Voltage-dependent L-type calcium channel subunit beta-2 (Cacnb2), Rattus norvegicus

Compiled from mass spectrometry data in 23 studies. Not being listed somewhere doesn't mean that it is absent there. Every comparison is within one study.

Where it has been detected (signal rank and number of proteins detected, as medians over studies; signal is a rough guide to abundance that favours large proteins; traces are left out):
heart ventricle	no. 1200 of 2100 (1 study)
left ventricle	no. 1900 of 5400 (1 study)
right ventricle	no. 2200 of 5300 (1 study)
heart left ventricle	no. 1800 of 3400 (3 studies, 1700 to 2300)
cardiomyocytes	no. 2500 of 5500 (1 study)
INS-1 832/13 cells	no. 2000 of 3200 (1 study)
heart	no. 2500 of 4600 (5 studies, 1000 to 3300)
hippocampus	no. 3000 of 5600 (5 studies, 2400 to 4800)
right atrium	no. 3100 of 5700 (1 study)
left atrium	no. 3200 of 5600 (1 study)
INS-1 cells	no. 3400 of 5000 (1 study)
primitive heart tube	no. 4300 of 7100 (1 study)
INS-1E cells	no. 5300 of 10000 (1 study)
neurointermediate lobe of pituitary	no. 5300 of 7800 (1 study)

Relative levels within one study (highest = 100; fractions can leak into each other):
left ventricle 100, right ventricle 77, right atrium 34, left atrium 32
fractions of INS-1E cells: nucleus 100, membranes 59, whole 32, cytoplasm 12

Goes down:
hippocampus of 8.5-month-old male rats; NHE6 knockout vs wild type: 1.3x (n=7)
neonatal rat ventricular myocytes in culture; Tbx18 transduction vs GFP transduction: 1.5x (n=5)

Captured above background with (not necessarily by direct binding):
streptavidin pull-downs from adult rat cardiomyocytes expressing Cavβ2b-V5-APEX2, treated with biotin-phenol; biotinylated (+H2O2) vs non-activated (-H2O2) Cavβ2b-APEX2 pull-down: quantified only in with H2O2 (n=3)

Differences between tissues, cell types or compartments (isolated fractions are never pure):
Rattus norvegicus INS-1E cells; cytoplasm vs total lysate: 3.9x lower (n=3)
Rattus norvegicus INS-1E cells; membrane fraction vs total lysate: 1.5x higher (n=3)
Rattus norvegicus INS-1E cells; nucleus vs total lysate: 2.9x higher (n=3)
heart tissue of rats; left atrium vs left ventricle: 3.1x lower (n=3)
heart tissue of rats; right atrium vs right ventricle: 2.3x lower (n=3)